== Sus scrofa Leucine rich repeat containing 59 (LRRC59) ==

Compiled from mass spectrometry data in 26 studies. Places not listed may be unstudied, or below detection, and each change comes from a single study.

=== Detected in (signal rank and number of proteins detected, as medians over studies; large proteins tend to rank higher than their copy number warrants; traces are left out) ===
* pancreas; no. 200 of 6500 (2 studies, 120 to 280)
* pancreatic ductal organoids; no. 330 of 8300 (1 study)
* anterior pituitary cells; no. 410 of 6400 (1 study)
* stomach fundus; no. 280 of 2400 (1 study)
* distal colon; no. 500 of 3200 (1 study)
* liver; no. 570 of 3700 (2 studies, 450 to 690)
* IPEC-J2 cells (Sus scrofa with Salmonella enterica); no. 520 of 2100 (1 study)
* jejunum (Sus scrofa domesticus with Porcine epidemic diarrhea virus); no. 400 of 1300 (1 study)
* ileum; no. 670 of 3300 (1 study)
* cecum; no. 760 of 3500 (1 study)
* IPEC-J2 cells; no. 600 of 2000 (1 study)
* articular cartilage; no. 300 of 520 (1 study)
* granulosa cells; no. 830 of 3700 (2 studies, 730 to 940)
* jejunum; no. 550 of 1300 (1 study)
* jejunum; no. 960 of 3500 (1 study)
* breast; no. 770 of 2200 (1 study)
* airway leukocytes; no. 820 of 2400 (1 study)
* pituitary gland; no. 1300 of 6400 (1 study)
* stomach pylorus; no. 1000 of 3000 (1 study)
* fermented sausage (Sus scrofa with Lactococcus lactis); no. 850 of 1900 (1 study)
* lung; no. 1300 of 4200 (2 studies, 980 to 1600)
* duodenum; no. 1200 of 3500 (1 study)
* proximal colon; no. 1200 of 3500 (1 study)
* endometrium; no. 1700 of 5100 (1 study)
* left ventricle; no. 1700 of 5000 (1 study)
* left atrium; no. 1700 of 5200 (1 study)
* right atrium; no. 1700 of 5200 (1 study)
* right ventricle; no. 1700 of 5000 (1 study)
* longissimus dorsi muscle; no. 1800 of 5100 (1 study)
* kidney; no. 1500 of 3300 (1 study)
* caudate nucleus; no. 2000 of 5100 (1 study)
* heart; no. 1400 of 2400 (1 study)
* lung upper lobe; no. 1600 of 2900 (1 study)
* lung lower lobe; no. 1700 of 3200 (1 study)
* lung; no. 2400 of 4600 (1 study)
* cerebral cortex; no. 2500 of 4600 (1 study)

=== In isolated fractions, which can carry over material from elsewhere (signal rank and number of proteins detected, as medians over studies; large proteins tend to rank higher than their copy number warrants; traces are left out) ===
* gastric parietal cells, stimulation-associated vesicles; no. 350 of 2400 (1 study)
* gastric parietal cells, tubulovesicles; no. 600 of 2400 (1 study)

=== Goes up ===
* jejunum of 7-day-old piglets | PEDV infection vs uninfected control | 1.5× (n=7)

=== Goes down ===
* longissimus dorsi muscle of large-body Lijiang pigs | 6 months vs 0 months old, large-body Lijiang pigs | 1.8× (n=3)
* longissimus dorsi muscle of small-body Lijiang pigs | 6 months vs 0 months old, small-body Lijiang pigs | 1.8× (n=3)